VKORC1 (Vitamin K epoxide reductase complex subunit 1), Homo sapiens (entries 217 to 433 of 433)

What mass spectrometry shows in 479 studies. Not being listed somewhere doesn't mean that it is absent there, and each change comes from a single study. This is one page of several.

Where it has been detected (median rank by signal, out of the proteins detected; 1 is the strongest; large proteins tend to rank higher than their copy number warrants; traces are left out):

THP-1 cells: no. 3300 of 6100 (5 studies, 910 to 4100)
A431 cells: no. 3700 of 7900 (1 study)
293T cells (Homo sapiens with Severe acute respiratory syndrome coronavirus 2): no. 3700 of 7600 (1 study)
RS4;11 cells: no. 3200 of 5800 (1 study)
pancreatic neuroendocrine neoplasm: no. 3500 of 7000 (1 study)
AGS cells: no. 3100 of 5300 (3 studies, 1800 to 3200)
metastatic pancreatic ductal adenocarcinoma tumor: no. 3600 of 7000 (1 study)
iPSC-derived endothelial cells: no. 3500 of 6700 (1 study)
U251 cells: no. 3100 of 5400 (1 study)
Huh7 cells (Homo sapiens with Severe acute respiratory syndrome coronavirus 2): no. 3700 of 7600 (1 study)
U937 cells: no. 3400 of 6100 (4 studies, 2600 to 4000)
lung: no. 4000 of 8800 (3 studies, 1400 to 5400)
K562 cells: no. 3600 of 7000 (12 studies, middle half 2400 to 4500)
CD4+CCR6+ T cells: no. 3100 of 5000 (1 study)
EOL-1 cells: no. 3300 of 5900 (1 study)
pericytes (Homo sapiens with Severe acute respiratory syndrome coronavirus 2): no. 3500 of 6500 (1 study)
melanoma: no. 3800 of 7400 (2 studies, 2900 to 4600)
HUVEC: no. 4100 of 8500 (3 studies, 1300 to 4400)
WaGa cells (Homo sapiens with Merkel cell polyomavirus): no. 2800 of 4200 (1 study)
Kasumi-1 cells: no. 3400 of 5900 (1 study)
GSC456 glioblastoma stem cells: no. 3800 of 7000 (1 study)
gastric cancer cell lines: no. 3900 of 7500 (1 study)
OV231 cells: no. 3800 of 7200 (1 study)
OCI-AML3 cells: no. 3500 of 6000 (1 study)
adrenal gland: no. 3600 of 6300 (1 study)
ML-2 cells: no. 3500 of 5800 (1 study)
embryoid bodies: no. 3200 of 4700 (1 study)
MCF7 and T47D cells: no. 4000 of 7400 (1 study)
KM12SM cells: no. 3800 of 6700 (1 study)
NB4 cells: no. 3600 of 6000 (1 study)
astrocytes (Homo sapiens with Severe acute respiratory syndrome coronavirus 2): no. 3500 of 5600 (1 study)
EA.hy926 cells: no. 4200 of 7900 (2 studies, 3200 to 5100)
embryonic stem cells: no. 4500 of 9000 (3 studies, 2100 to 4800)
HT-29 cells: no. 4600 of 9400 (2 studies, 3300 to 5900)
iPSC-derived myoblasts: no. 3600 of 5700 (1 study)
iPSC-derived astrocytes (Homo sapiens with JC polyomavirus): no. 4100 of 7600 (1 study)
T2 cells: no. 3200 of 4700 (1 study)
T-REx-293 cells: no. 4500 of 8900 (1 study)
A549 cells (Homo sapiens with Influenza A virus): no. 4000 of 7100 (2 studies, 3900 to 4100)
SNU-C5 cells (Homo sapiens with Escherichia coli): no. 4600 of 9100 (1 study)
astrocytes (Homo sapiens with Human immunodeficiency virus 1 with Severe acute respiratory syndrome coronavirus 2): no. 3600 of 5600 (1 study)
bone marrow plasma cells: no. 3700 of 5900 (1 study)
A-498 cells: no. 4200 of 7400 (1 study)
KG-1 cells: no. 3800 of 6000 (1 study)
tumor: no. 3900 of 6200 (1 study)
A549 cells (Homo sapiens with Simian adenovirus Y25 with Severe acute respiratory syndrome coronavirus 2): no. 3900 of 6400 (1 study)
SKM-1 cells: no. 3800 of 6000 (1 study)
NB1 cells: no. 4500 of 8300 (2 studies, 4300 to 4800)
Calu-3 cells: no. 4300 of 7400 (2 studies, 3800 to 4700)
SUM159PT cells: no. 3700 of 5500 (1 study)
SW620 cells: no. 4100 of 6800 (1 study)
pancreatic stroma: no. 3700 of 5300 (1 study)
T47D cells: no. 3900 of 5900 (1 study)
fibroblasts: no. 4400 of 7600 (1 study)
SNU-C5 cells: no. 4500 of 8000 (1 study)
SK-N-BE(2) cells (Homo sapiens with Human alphaherpesvirus 3): no. 3800 of 5600 (1 study)
kidney tubulointerstitium: no. 4200 of 6800 (1 study)
Mono-Mac-6 cells: no. 3900 of 6000 (1 study)
LNCaP AI cells: no. 4200 of 6700 (1 study)
SK-N-BE(2) cells: no. 3800 of 5600 (1 study)
induced neurons: no. 4800 of 8700 (2 studies, 4600 to 5000)
KG-1a cells: no. 4000 of 6000 (1 study)
iPSC-derived neuronal cells: no. 4500 of 7600 (1 study)
kidney tubular epithelial cells: no. 4900 of 9200 (1 study)
1BR3-hTERT cells: no. 4500 of 7400 (1 study)
ovarian clear cell carcinoma cells: no. 4100 of 6100 (1 study)
breast tumor: no. 4300 of 6700 (1 study)
liver sinusoidal endothelial cells: no. 4300 of 6800 (1 study)
LS180 cells: no. 5500 of 11000 (1 study)
SD-1 cells: no. 4000 of 5700 (1 study)
BT-20 cells: no. 4700 of 8100 (1 study)
OECM-1 cells: no. 4300 of 6700 (1 study)
RKO cells: no. 4400 of 7000 (3 studies, 3300 to 4700)
head and neck squamous cell carcinoma tumor: no. 5200 of 9200 (1 study)
lymphoma cell lines: no. 5400 of 9100 (1 study)
SW480 cells: no. 4800 of 6900 (3 studies, 2000 to 5400)
MV4-11 cells: no. 5200 of 8100 (2 studies, 4300 to 6100)
GAMG cells: no. 5100 of 7400 (1 study)
MOLM-13 cells: no. 5200 of 7600 (2 studies, 3900 to 6400)
TT cells: no. 5600 of 8100 (1 study)
iPSC-derived neural cells: no. 5800 of 8300 (1 study)

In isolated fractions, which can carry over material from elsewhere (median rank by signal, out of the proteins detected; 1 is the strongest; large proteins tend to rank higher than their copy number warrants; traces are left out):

NGP cells, plasma membrane: no. 190 of 5500 (1 study)
ARPE-19 cells, late endosomes: no. 160 of 2400 (1 study)
Kelly cells, plasma membrane: no. 190 of 3400 (1 study)
SH-SY5Y cells, plasma membrane: no. 380 of 4600 (1 study)
NLF cells, plasma membrane: no. 380 of 4300 (1 study)
myeloma plasma cells, cell surface: no. 270 of 2000 (1 study)
fibroblasts, mitochondria-enriched membranes: no. 350 of 3100 (1 study)
ARPE-19 cells, early endosomes: no. 320 of 2600 (1 study)
iPSC-derived cardiac fibroblast matrix, decellularized extracellular matrix: no. 540 of 5700 (1 study)
IMR-5 cells, plasma membrane: no. 500 of 4500 (1 study)
SK-N-BE(2)-C cells, plasma membrane: no. 540 of 4900 (1 study)
induced pluripotent stem cells, mitochondria-enriched membranes: no. 540 of 3300 (1 study)
T128 cells, cell surface: no. 500 of 2800 (1 study)
HEK293 cells, mitochondria: no. 810 of 7000 (2 studies, 410 to 1200)
THP-1 macrophages, lipid droplets: no. 390 of 1600 (1 study)
HEK293T cells, SEC61b-positive ER membrane vesicles: no. 410 of 1700 (1 study)
lung, extracellular vesicles: no. 450 of 1800 (1 study)
adipocytes, mitochondria: no. 510 of 2000 (1 study)
MRC-5 cells, membranes: no. 600 of 2800 (1 study)
SK-N-AS cells, plasma membrane: no. 750 of 4400 (1 study)
myoblasts, membranes: no. 660 of 3000 (1 study)
liver, RIPA-soluble fraction: no. 580 of 2200 (1 study)
glioblastoma cells, mitochondria-associated membranes: no. 1100 of 7500 (1 study)
HEK293 cells, exported nanoparticle-condensate complexes: no. 750 of 2500 (1 study)
neuroblastoma xenograft, plasma membrane: no. 1100 of 4300 (1 study)
engineered vascular tissue, soluble extract: no. 1900 of 8100 (1 study)
engineered vascular tissue, ECM-enriched extract (guanidine): no. 2200 of 7800 (1 study)

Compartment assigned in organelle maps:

endoplasmic reticulum: MRC-5 cells, fibroblasts, U2OS cells, HEK293 cells, THP-1 cells

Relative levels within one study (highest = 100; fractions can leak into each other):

central nervous system cancer cell lines 100, skin cancer cell lines 93, thyroid cancer cells 86, soft tissue cancer cell lines 86, down to haematopoietic and lymphoid cancer cell lines 27
foreskin fibroblasts 100, embryoid bodies 29, induced pluripotent stem cells 27
foreskin fibroblasts 100, embryoid bodies 60, embryonic stem cells 51
HL-60 cells 100, U-937 cells 79, MM1 cells 72, ME-1 cells 66, down to OCI-AML2 cells 13
RPMI-7951 cells 100, SK-MEL-3 cells 91, SH-4 cells 59, A375 cells 43, down to SK-MEL-1 cells 31
foreskin fibroblasts 100, 2102Ep cells 31, embryonic stem cells 23
SK-N-AS cells 100, HEK293T cells 80, Jurkat cells 79, CAL-33 cells 37
SNU-182 cells 100, HLE cells 56, PLC/PRF/5 cells 48, SNU-387 cells 42, down to Huh7 cells 8
NCI-H2030 cells 100, SK-MEL-2 cells 100, SK-MEL-147 cells 60, NCI-H1975 cells 50, down to A431 cells 17
Panc 10.05 cells 100, MIA PaCa-2 cells 38, HPAC cells 34, PANC-1 cells 30, down to AsPC-1 cells 8
IGROV1 cells 100, KURAMOCHI cells 88, ES-2 cells 67, OVSAHO cells 55, down to NIH:OVCAR-3 cells 10
fractions of neural stem cells: whole 100, nucleus 90, cytosol 49
MOLM-16 cells 100, NOMO-1 cells 52, K562 cells 29
BT-549 cells 100, MCF10A cells 41, MDA-MB-231 cells 17
fractions of HEK293T cells: SEC61b-positive ER membrane vesicles 100, microsomes 10, whole 4
fractions of MDA-MB-231 cells: motile vesicles 100, blebbisomes 50, large extracellular vesicles 41, small extracellular vesicles 2

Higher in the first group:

6 Gy irradiation (48 h) vs untreated, in PBRM1 knockout cells — human 1BR3-hTERT immortalized fibroblasts — 1.5× (n=2)
osteogenic induction for 14 days vs growth medium (day 0), mock control cells — human ASC/TERT1 adipose-derived mesenchymal stem cells carrying an empty vector — 2.3× (n=3)
BT-549 triple-negative breast cancer cells vs non-tumorigenic MCF-10A cells — human BT-549 breast cancer cells vs human MCF-10A breast epithelial cells — 2.4× (n=9)
day 25 vs day 0 of differentiation — human cerebral organoids derived from stem cells — 1.4× (n=4)
0.3 µM Compound X (18 h) vs DMSO vehicle — primary human intrahepatic cholangiocytes grown in culture — 2.1× (n=3)
STM METTL3 inhibitor vs DMSO — cultured human cells — 1.4× (n=4)
conversion into adipocyte-like cells vs non-converted fibroblasts — normal human dermal fibroblasts cultured in vitro — 7.9× (n=6)
gefitinib-resistant HCC827/GR vs parental HCC827 — human HCC827 lung adenocarcinoma cells — 1.7× (n=3)
BI03058451 (1 µM, 24 h) vs DMSO — human HEK293 cells — 1.3× (n=3)
cycloheximide (100 µg/ml, 24 h) vs DMSO — human HEK293 cells — 1.4× (n=3)
ATP5PD knockout vs wild type — human HEK293T cells — 1.6× (n=3)
cysteine-free medium vs complete medium (24 h) — human HEK293T cells — 1.5× (n=4)
MG132 vs DMSO in cysteine-free medium — human HEK293T cells — 3.1× (n=4)
sodium butyrate (0.5 mM, 5 days) vs undifferentiated — human HL-60 clone 15 cells — 1.7× (n=4)
sodium butyrate plus IL-5 (5 days) vs undifferentiated — human HL-60 clone 15 cells — 1.9× (n=4)
Torin2 (24 h) vs DMSO — human HMC3 microglial cells — 1.6× (n=3)
ionizing radiation-induced senescence vs proliferating cells — human hTERT RPE-1 retinal pigment epithelial cells — 1.8× (n=4)
Inflachromene (5 days) vs untreated — proliferative early-passage human IMR90 lung fibroblasts — 1.6× (n=3)
FAM134A/B/C triple knockout vs wild type — day-12 induced neurons derived from human H9 embryonic stem cells — 1.3× (n=3)
FAM134A/B/C, TEX264 and CCPG1 quintuple knockout vs wild type — day-12 induced neurons derived from human H9 embryonic stem cells — 1.5× (n=3)
day 7 of neuronal differentiation vs undifferentiated iPSCs — human KOLF2.1J iPSCs differentiated into neurons in culture — 2.1× (n=5)
day 10 of neuronal differentiation vs undifferentiated iPSCs — human KOLF2.1J iPSCs differentiated into neurons in culture — 1.5× (n=5)
day 14 of neuronal differentiation vs undifferentiated iPSCs — human KOLF2.1J iPSCs differentiated into neurons in culture — 1.5× (n=5)
day 4 of differentiation vs day 0 iPSCs — human Ff-I01 iPSCs differentiated into hepatocyte-like cells in 2D culture — 2.4× (n=2)
day 7 of differentiation vs day 0 iPSCs — human Ff-I01 iPSCs differentiated into hepatocyte-like cells in 2D culture — 2.5× (n=3)
day 9 of differentiation vs day 0 iPSCs — human Ff-I01 iPSCs differentiated into hepatocyte-like cells in 2D culture — 2.4× (n=3)
day 11 of differentiation vs day 0 iPSCs — human Ff-I01 iPSCs differentiated into hepatocyte-like cells in 2D culture — 3× (n=3); this study has 3 more such comparisons
day 15 of differentiation vs day 0, wild type — human LUHMES cells differentiated towards neurons in culture — 1.6× (n=3)
palbociclib (7 days) vs DMSO, in serum-containing medium — human MDA-MB-231 breast cancer cells — 1.9× (n=2)
palbociclib (7 days) vs DMSO, serum-free medium for the last 24 h — human MDA-MB-231 breast cancer cells — 1.9× (n=3)
LPS (1 h) vs untreated — human monocyte-derived dendritic cells differentiated in culture from blood monocytes — 2.1× (n=5)
day 120 vs day 40 in hSYN1::dTomato+ neurons — hSYN1::dTomato-positive cells FACS-sorted from telencephalic organoids grown from human H9 dual reporter stem cells — 1.4× (n=3)
RMC-7977 (168 h) vs DMSO — human PANC-1 pancreatic cancer cells — 1.6× (n=3)
JWJ-01-306 (5 days) vs DMSO — human pancreatic ductal adenocarcinoma cells — 1.6× (n=3)
day 59 duct-like organoids vs day 13 pancreatic progenitors — pancreatic cells differentiated in vitro from human embryonic stem cell line HUES8 — 1.4× (n=3)
500 nM brequinar (7 days) vs DMSO — human PaTu-8902 pancreatic cancer cells — 1.4× (n=3)
5 uM brequinar (7 days) vs DMSO — human PaTu-8902 pancreatic cancer cells — 1.9× (n=3)
retinoic acid in 10% FBS for 6 days vs undifferentiated — human SH-SY5Y neuroblastoma cells — 3.4× (n=3)
retinoic acid then retinoic acid plus TPA in 10% FBS for 6 days vs undifferentiated — human SH-SY5Y neuroblastoma cells — 3× (n=3)
retinoic acid in 3% FBS for 6 days vs undifferentiated — human SH-SY5Y neuroblastoma cells — 2.5× (n=3)
DON plus prostratin vs untreated — human U1 promonocytic cells latently infected with HIV-1 — 1.4× (n=3)
EL133 vs Bardoxolone — human U2OS cells — 1.6× (n=4)
DON vs untreated — human U937 promonocytic cells — 1.4× (n=3)
DON plus prostratin vs untreated — human U937 promonocytic cells — 1.4× (n=3)
aging vs control — human WI-38 fibroblast cells — 2.3×

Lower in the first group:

SARS-CoV-2 infection vs mock — primary human brain astrocytes cultured from healthy cortical tissue — 1.6× (n=3)
HIV-1 and SARS-CoV-2 co-infection vs mock — primary human brain astrocytes cultured from healthy cortical tissue — 2× (n=3)
EBV infection (2 days) vs uninfected — primary B cells isolated from human peripheral blood and cultured — 1.4× (n=3)
EBV infection (4 days) vs uninfected — primary B cells isolated from human peripheral blood and cultured — 1.4× (n=3)
SARS-CoV-2 infection (24 h) vs mock — human Calu-3 cells — 1.4× (n=3)
10 µM DUBTAC A1 (48 h) vs DMSO — human Huh7 cells — 1.5× (n=3)
10 mM FAC with copper vs untreated — human Huh7 hepatoma cells — 1.6× (n=4)
Ngn2-induced neurons (18 days) vs hiPSCs — human hiPSC-derived Ngn2-induced neurons vs human hiPSCs — 3× (n=2)
iPSC 201B7 vs parental dermal fibroblasts — human induced pluripotent stem cells 201B7 vs human dermal fibroblasts HDF1388 in culture — 5.6× (n=3)
basal-out suspension culture vs Matrigel culture, both in differentiation medium for 6 days — human jejunal enteroids derived from adult stem cells — 1.5× (n=4)
100 nM CG-428 (2 h) vs DMSO — human KM-12 colorectal cancer cells — 1.7× (n=3)
hepatocellular carcinoma tumor vs adjacent non-tumor tissue — liver tissue from patients with hepatocellular carcinoma — 1.9× (n=124)
hepatocellular carcinoma vs intrahepatic cholangiocarcinoma on normal liver — fresh-frozen tumour tissue from patients with liver or bile duct cancers — 3.1× (n=6)
hepatocellular carcinoma tumor vs matched adjacent non-tumor tissue — liver tissue of hepatocellular carcinoma patients — 1.8× (n=8)
MDA-MB-231 triple-negative breast cancer cells vs non-tumorigenic MCF-10A cells — human MDA-MB-231 breast cancer cells vs human MCF-10A breast epithelial cells — 2.4× (n=9)
interferon gamma (M1 polarisation) vs M-CSF-only control — surface proteins of human monocyte-derived macrophages differentiated in culture from CD14+ blood monocytes — 1.9× (n=2)
BCL2 inhibitor (72 h) vs DMSO — human high-grade serous ovarian cancer cells — 2.5× (n=3)
enlarged cells vs contact-inhibited cells, both in palbociclib for 6 days — human RPE1 cells arrested in G1 with palbociclib — 2.2× (n=3)
10 µM TBBPS vs DMSO (8 days) — in vitro differentiated human SGBS adipocytes — 1.6× (n=4)
10 µM TCBPA vs DMSO (8 days) — in vitro differentiated human SGBS adipocytes — 1.6× (n=4)
acidic pH 6.4 vs pH 7.4, both in hypoxia — human SW1222 colorectal cancer cells — 1.5× (n=3)
Bardoxolone vs DMSO — human U2OS cells — 1.7× (n=4)
TBXT-inhibiting DARPin D4 vs control DARPin E3_5, both with IGFBP3 knockout — human UM-Chor1 chordoma cells expressing Cas9 — 3.9× (n=3)

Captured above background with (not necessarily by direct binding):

TXNDC15-GFP pull-down vs control IP — GFP pull-downs from human cultured epithelial cells — 130× (n=2)
FAM134B BiCAP pull-down vs control vector pull-down — anti-GFP BiCAP pull-downs from human HEK293T cells co-expressing V1 and V2 constructs — quantified only in FAM134B (n=3)
FAM134B BiCAP pull-down vs control vector pull-down, both with Torin 1 — anti-GFP BiCAP pull-downs from human HEK293T cells co-expressing V1 and V2 constructs — quantified only in FAM134B Torin (n=3)
lysosomal APEX2 (LAMP1) vs cytosolic APEX2 (NES) — streptavidin pull-downs of APEX2-biotinylated proteins from human HEK293T cells — 3× (n=3)
ZDHHC20(Y181G) vs wild-type ZDHHC20, both labelled with 18-Bz probe — probe-labelled, click-enriched proteins from human PANC-1 cells overexpressing ZDHHC20 — quantified only in Y181G mutant (n=4)
OB-b3 probe (1 µM) vs null probe (20 µM) — biotin-azide Neutravidin pull-downs of photo-crosslinked probe-labelled proteins from human SJSA-1 cells — 2× (n=4)
anti-gH IP of cells with wild-type gO virions vs uninfected cells — anti-gH immunoprecipitates from human TIME microvascular endothelial cells — quantified only in WT virions (n=3)
Cav-1 pull-down vs IgG isotype control pull-down — anti-Cav-1 pull-downs from human XG-21 myeloma cells vs anti-IgG isotype control pull-downs from human XG-21 myeloma cells — quantified only in Cav-1 IP (n=5)

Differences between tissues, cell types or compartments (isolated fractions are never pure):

embryonal carcinoma cells vs foreskin fibroblasts — Homo sapiens — 3× lower (n=3)
membrane/organelle fraction vs cytosol, resting cells — Homo sapiens CD4+ T cells — 4.8× higher (n=3)
isolated cerebral vessels vs bulk cortical tissue — cortical brain tissue of healthy adult humans — 8× higher (n=4)
embryonic stem cells vs foreskin fibroblasts — Homo sapiens — 4.3× lower (n=3)
fibroblasts vs iPSCs — Homo sapiens — 3.7× higher (n=3)
foreskin fibroblasts vs H9 embryonic stem cells — Homo sapiens — 2× higher (n=3)
KURAMOCHI vs OVSAHO cells — Homo sapiens — 1.6× higher (n=6)
KURAMOCHI vs NIHOVCAR3 cells — Homo sapiens — 7.1× higher (n=6)
KURAMOCHI vs CAOV3 cells — Homo sapiens — 1.6× higher (n=6)
liver sinusoidal endothelial cells vs hepatocytes — Homo sapiens — 6.3× lower (n=3)
MoVes vs small EVs — extracellular vesicles from human MDA-MB-231 breast cancer cells — 47× higher (n=3)
nucleus vs cytosol — human neural stem cells — 1.7× higher (n=4)
hSYN1::dTomato+ neurons vs SOX2::EGFP+ progenitors at day 40 — Homo sapiens — 1.7× lower (n=3)
ductal organoids vs exocrine tissue — Homo sapiens — quantified only in Ductal organoids (n=2)
whole adipose tissue vs stromal vascular fraction — Homo sapiens — 2× lower (n=7)